## DG 16:1_18:2

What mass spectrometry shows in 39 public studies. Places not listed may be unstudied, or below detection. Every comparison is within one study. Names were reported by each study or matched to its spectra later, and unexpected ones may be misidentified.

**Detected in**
  blood plasma (Homo sapiens) — 8 studies
  liver (Mus musculus) — 7 studies
  blood serum (Homo sapiens) — 2 studies
  feces (Mus musculus) — 2 studies
  blood plasma (Mus musculus) — 2 studies
  liver tumor (Mus musculus) — 2 studies
  lung (Mus musculus) — 2 studies
  head (Drosophila melanogaster) — 1 study
  dried blood spots (Homo sapiens) — 1 study
  tongue (Homo sapiens) — 1 study
  subcutaneous adipose tissue (Homo sapiens) — 1 study
  visceral adipose tissue (Homo sapiens) — 1 study
  bone (Homo sapiens) — 1 study
  adipose stem cells (Homo sapiens) — 1 study
  umbilical cord blood plasma (Homo sapiens) — 1 study
  MCF-7 cells (Homo sapiens) — 1 study
  T-47D cells (Homo sapiens) — 1 study
  A549 cells (Homo sapiens) — 1 study
  MIA PaCa-2 cells (Homo sapiens) — 1 study
  blood (Homo sapiens) — 1 study
  white adipose tissue (Homo sapiens) — 1 study
  adrenal gland (Mus musculus) — 1 study
  brown adipose tissue (Mus musculus) — 1 study
  ear skin (Mus musculus) — 1 study
  kidney (Mus musculus) — 1 study
  skeletal muscle (Mus musculus) — 1 study
  small intestine (Mus musculus) — 1 study
  testis (Mus musculus) — 1 study
  white adipose tissue (Mus musculus) — 1 study
  cecal contents (Mus musculus) — 1 study
  cecal contents (Mus musculus with Clostridioides difficile) — 1 study
  lung (Mus musculus with Mycobacterium tuberculosis) — 1 study
  adipose tissue (Mus musculus) — 1 study
  inguinal adipose tissue (Mus musculus) — 1 study
  perigonadal adipose tissue (Mus musculus) — 1 study
  perigonadal white adipose tissue (Mus musculus) — 1 study
  white adipose tissue (Myotis lucifugus) — 1 study
  liver (Rattus norvegicus) — 1 study

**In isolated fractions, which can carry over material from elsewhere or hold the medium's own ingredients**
  skeletal muscle, mitochondria (Mus musculus) — 1 study

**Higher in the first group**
  human A549 lung cancer cells with doxycycline-inducible NRF2 shRNA and rescue construct; doxycycline vs no doxycycline, luciferase construct: 2.1x (n=4)
  serum from older men; diabetes vs non-diabetic controls: 1.8x (n=5)
  bone marrow-derived macrophages from male C57BL/6J mice; TLR3 ligand (48 h) vs no ligand, both preloaded with acetylated LDL: 1.8x (n=4)
  bone marrow-derived macrophages from male C57BL/6J mice; TLR4 ligand (48 h) vs no ligand, both preloaded with acetylated LDL: 3x (n=4)
  bone marrow-derived macrophages from male C57BL/6J mice; TLR7 ligand (48 h) vs no ligand, both preloaded with acetylated LDL: 3.2x (n=4)
  bone marrow-derived macrophages from male C57BL/6J mice; TLR9 ligand (48 h) vs no ligand, both preloaded with acetylated LDL: 2.7x (n=4)
  liver of 8-10 week old male C57BL/6J mice; Fads2 knockout vs wild type: 2.8x (n=3)
  liver of male C57BL/6 mice at 8 weeks of diet; trans-fat diet vs control diet, 8 weeks: 4.3x (n=6)
  liver of male C57BL/6 mice at 24 weeks of diet; trans-fat diet vs control diet, 24 weeks: 7.2x (n=6)
  perigonadal white adipose tissue of adult mice; adipocyte-specific HSL knockout vs control: 5.1x (n=4)

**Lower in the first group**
  human A549 lung cancer cells with doxycycline-inducible NRF2 shRNA and rescue construct; NRF2 Neh4,5 mutant vs luciferase construct, both with doxycycline: 2.2x (n=4)